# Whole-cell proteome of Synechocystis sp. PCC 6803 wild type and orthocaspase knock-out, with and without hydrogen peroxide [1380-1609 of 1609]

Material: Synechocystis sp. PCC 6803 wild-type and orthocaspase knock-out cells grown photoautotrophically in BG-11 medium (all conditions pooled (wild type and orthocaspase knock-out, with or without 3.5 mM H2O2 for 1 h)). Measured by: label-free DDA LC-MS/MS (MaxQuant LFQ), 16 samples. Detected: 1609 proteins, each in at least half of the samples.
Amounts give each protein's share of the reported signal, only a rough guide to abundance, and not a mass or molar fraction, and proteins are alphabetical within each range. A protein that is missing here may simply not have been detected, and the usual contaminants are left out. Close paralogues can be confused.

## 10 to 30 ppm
BAA10108 (Lipase_GDSL domain-containing protein); BAA10111 (YkuD domain-containing protein); BAA10147 (PBPb domain-containing protein); BAA10231 (Lon N-terminal domain-containing protein); BAA10269 (Glycos_transf_1 domain-containing protein); BAA10329 (Sll0691 protein); BAA10352 (Slr0634 protein); BAA10386 (Sll0381 protein); BAA10430 (Slr0207 protein); BAA10675 (Sll0284 protein); BAA10771 (DHO_dh domain-containing protein); BAA10820 (Sll0513 protein); BAA16621 (Sll1396 protein); BAA16676 (Slr0730 protein); BAA16742 (G domain-containing protein); BAA16757 (Slr1098 protein); BAA16806 (Hybrid sensory kinase); BAA17027 (CheW-like domain-containing protein); BAA17067 (CN hydrolase domain-containing protein); BAA17179 (Sll0981 protein); BAA17181 (Methyltransf_11 domain-containing protein); BAA17216 (Slr1398 protein); BAA17218 (Abhydrolase_2 domain-containing protein); BAA17221 (Sll1584 protein); BAA17308 (Uma2 domain-containing protein); BAA17714 (Processing protease); BAA17748 (Slr1816 protein); BAA17781 (Sll1618 protein); BAA18029 (Ssr2554 protein); BAA18439 (Slr1628 protein).
BAA18451 (Sll1531 protein); BAA18578 (Chloride channel protein); BAA18585 (AB hydrolase-1 domain-containing protein); BAA18670 (Sll0630 protein); BAA18815 (Slr0458 protein); BAA18816 (Peptidase_S8 domain-containing protein); BAA18837 (Hcy-binding domain-containing protein); BAA18863 (Methyltransf_25 domain-containing protein); BAD01775 (Calx-beta domain-containing protein); BAD01852 (Slr5082 protein); BAD01963 (CRISPR-associated protein TM1812); BAD02012 (Sll8004 protein); BAD02030 (Cupin_2 domain-containing protein); BAD02031 (Carboxylic ester hydrolase); BAD02154 (Type I site-specific deoxyribonuclease); cbiT (Methyltranfer_dom domain-containing protein); coaE (Dephospho-CoA kinase); dacA (Diadenylate cyclase); folP (Dihydropteroate synthase); gcvP (Glycine dehydrogenase (decarboxylating)); hliC (High light-inducible protein HliC); hslO (33 kDa chaperonin); infA (Translation initiation factor IF-1); kdpB (Potassium-transporting ATPase ATP-binding subunit); nhaS2 (Na(+)/H(+) antiporter NhaS2); petC (Rieske domain-containing protein); prmA (Ribosomal protein L11 methyltransferase); rnhA (Ribonuclease HI); rsmG (Ribosomal RNA small subunit methyltransferase G); sfsA (Sugar fermentation stimulation protein homolog).
sll1254 (UPF0053 protein sll1254); sll1770 (Uncharacterized protein sll1770); sll1773 (Putative quercetin 2,3-dioxygenase sll1773); sll1880 (UPF0047 protein sll1880); sll1895 (Uncharacterized protein sll1895); slr0992 (Putative tRNA (cytidine(34)-2'-O)-methyltransferase); slr1336 (Ca(2+)/H(+) antiporter); slr1419 (Uncharacterized SufE-like protein slr1419); slr1875 (Uncharacterized protein slr1875); slt (SLT domain-containing protein); ycf38 (Transport permease protein).

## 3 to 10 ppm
arsC (Glutaredoxin arsenate reductase); BAA10100 (CHAT domain-containing protein); BAA10353 (GCV_T domain-containing protein); BAA10377 (Sll0394 protein); BAA10422 (TPR_REGION domain-containing protein); BAA10433 (Slr0209 protein); BAA10464 (PDDEXK_5 domain-containing protein); BAA10485 (DUF2779 domain-containing protein); BAA10531 (Ssl1533 protein); BAA10609 (Sll0595 protein); BAA10778 (Sll0737 protein); BAA16627 (N-acetyltransferase domain-containing protein); BAA16680 (Pyr_redox domain-containing protein); BAA16732 (YrdC-like domain-containing protein); BAA16848 (HNHc domain-containing protein); BAA16875 (Aminotran_1_2 domain-containing protein); BAA16925 (Slr1073 protein); BAA16929 (Slr1077 protein); BAA16935 (Uma2 domain-containing protein); BAA16980 (DHH domain-containing protein); BAA17004 (Slr1600 protein); BAA17037 (Slr1052 protein).
BAA17116 (TPR_REGION domain-containing protein); BAA17140 (AB hydrolase-1 domain-containing protein); BAA17165 (Bulb-type lectin domain-containing protein); BAA17200 (CheW-like domain-containing protein); BAA17202 (Response regulatory domain-containing protein); BAA17213 (Slr1395 protein); BAA17244 (Sll1570 protein); BAA17266 (ABC transporter); BAA17274 (Sll1915 protein); BAA17277 (Sll1913 protein); BAA17306 (ABC transporter); BAA17400 (Sll1971 protein); BAA17473 (Slr1547 protein); BAA17494 (Slr1748 protein); BAA17510 (Sll1138 protein); BAA17523 (Slr1236 protein); BAA17564 (Sll1350 protein); BAA17613 (Aldo_ket_red domain-containing protein); BAA17708 (KxDL domain-containing protein); BAA17754 (Sll1692 protein); BAA17779 (Photosystem II reaction center Psb28 protein); BAA17819 (Slr0871 protein).
BAA17853 (Lactamase_B domain-containing protein); BAA17854 (Slr1260 protein); BAA17872 (Methyltransf_21 domain-containing protein); BAA17904 (TGc domain-containing protein); BAA17914 (Sacchrp_dh_NADP domain-containing protein); BAA18014 (Slr1507 protein); BAA18015 (Slr1508 protein); BAA18036 (HTH_Tnp_IS630 domain-containing protein); BAA18075 (Hybrid sensory kinase); BAA18085 (Hybrid sensory kinase); BAA18125 (Slr0816 protein); BAA18184 (EVE domain-containing protein); BAA18210 (Renin-binding protein); BAA18223 (Sensory transduction histidine kinase); BAA18226 (ABC-type methionine transporter); BAA18293 (Slr1287 protein); BAA18331 (Slr1162 protein); BAA18394 (NfeD domain-containing protein); BAA18442 (Sll1534 protein); BAA18453 (Glyco_trans_2-like domain-containing protein); BAA18461 (TPR_REGION domain-containing protein); BAA18475 (Slr0443 protein).
BAA18509 (Slr0287 protein); BAA18580 (DUF58 domain-containing protein); BAA18602 (1-acyl-sn-glycerol-3-phosphate acyltransferase); BAA18648 (Monophosphatase); BAA18667 (DUF4346 domain-containing protein); BAA18709 (AIRC domain-containing protein); BAA18718 (Segregation and condensation protein B); BAA18730 (Sensory transduction histidine kinase); BAA18744 (Slr0748 protein); BAA18793 (DUF4351 domain-containing protein); BAA18799 (Sll0447 protein); BAA18811 (Cation or drug efflux system protein); BAA18831 (Methyltransf_25 domain-containing protein); BAA18860 (Creatinine amidohydrolase); BAD01972 (Uncharacterized protein); BAD01980 (WYL domain-containing protein); BAD02010 (DarT domain-containing protein); bioB (Biotin synthase); cbiF (TP_methylase domain-containing protein); cbiH (Precorrin methylase); cbiX (Sirohydrochlorin cobaltochelatase); ccmO (Carboxysome assembly protein CcmO).
cmpR (HTH-type transcriptional activator CmpR); cpcE (Phycocyanobilin lyase subunit alpha); cpcF (Phycocyanin alpha phycocyanobilin lyase CpcF); crtB (15-cis-phytoene synthase); ctpB (PDZ domain-containing protein); desC (sn-1 stearoyl-lipid 9-desaturase); folC (Mur_ligase_M domain-containing protein); ftsI (Penicillin-binding protein); gatC (Glutamyl-tRNA(Gln) amidotransferase subunit C); ggtA (Osmoprotective compounds uptake ATP-binding protein GgtA); glbN (Group 1 truncated hemoglobin GlbN); gmhA (Phosphoheptose isomerase); hemD (Uroporphyrin-III synthase); hemJ (Protoporphyrinogen IX oxidase); hflX (GTPase HflX); hisB (Imidazoleglycerol-phosphate dehydratase); hisI (Histidine biosynthesis bifunctional protein HisIE); ispD (2-C-methyl-D-erythritol 4-phosphate cytidylyltransferase); kaiB1 (Circadian clock oscillator protein KaiB1); kaiB3 (Circadian clock protein KaiB3); lim17 (LIM17 protein); mnmG (tRNA uridine 5-carboxymethylaminomethyl modification enzyme MnmG).
murB (UDP-N-acetylenolpyruvoylglucosamine reductase); mutS2 (Endonuclease MutS2); ndhE (NAD(P)H-quinone oxidoreductase subunit 4L); nth (Endonuclease III); panD (Aspartate 1-decarboxylase); phrA (Deoxyribodipyrimidine photo-lyase); pyrC (Dihydroorotase); queD (6-carboxy-5,6,7,8-tetrahydropterin synthase); rbpA (Putative RNA-binding protein RbpA); recN (DNA repair protein RecN); rfbF (NTP_transferase domain-containing protein); ribC (Riboflavin synthase alpha chain); ribF (Bifunctional riboflavin kinase/FMN adenylyltransferase); rnz (Ribonuclease Z); rpmC (Large ribosomal subunit protein uL29); rsmA (Ribosomal RNA small subunit methyltransferase A); rsmI (Ribosomal RNA small subunit methyltransferase I); sbcD (Nuclease SbcCD subunit D); sigC (Probable RNA polymerase sigma-C factor); sll0163 (Uncharacterized WD repeat-containing protein sll0163); sll0286 (Uncharacterized N-acetyltransferase ycf52-like); sll0905 (Nucleoside triphosphate pyrophosphatase).
sll0925 (Uncharacterized protein sll0925); sll1060 (UPF0182 protein sll1060); sll1377 (Beta-monoglucosyldiacylglycerol synthase); sll1459 (Putative 5'-nucleotidase alr3139); sll1541 (Apocarotenoid-15,15'-oxygenase); sll1697 (Thylakoid-associated protein sll1697); sll1766 (Uncharacterized protein sll1766); sll1769 (Thylakoid protein sll1769); slr1019 (Uncharacterized isomerase slr1019); slr1629 (Uncharacterized RNA pseudouridine synthase slr1629); slr1673 (Uncharacterized tRNA/rRNA methyltransferase slr1673); spoT (Probable guanosine-3',5'-bis(diphosphate) 3'-pyrophosphohydrolase); tar (Methyl-accepting transducer domain-containing protein); trmB (tRNA (guanine-N(7)-)-methyltransferase); ubiX (Flavin prenyltransferase UbiX); xylR (Xylose repressor).

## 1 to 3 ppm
BAA10359 (Histidine kinase domain-containing protein); BAA10441 (Uma2 domain-containing protein); BAA10468 (Nudix hydrolase domain-containing protein); BAA17569 (Peptidase_M48 domain-containing protein); BAD01982 (CRISPR-associated protein Csx3); cbiL (TP_methylase domain-containing protein); dnaB (Replicative DNA helicase DnaB); sll0766 (UPF0758 protein sll0766); slr0064 (Putative RNA methyltransferase slr0064); slr1230 (Universal stress protein Slr1230); tyrA (Prephenate/arogenate dehydrogenase domain-containing protein).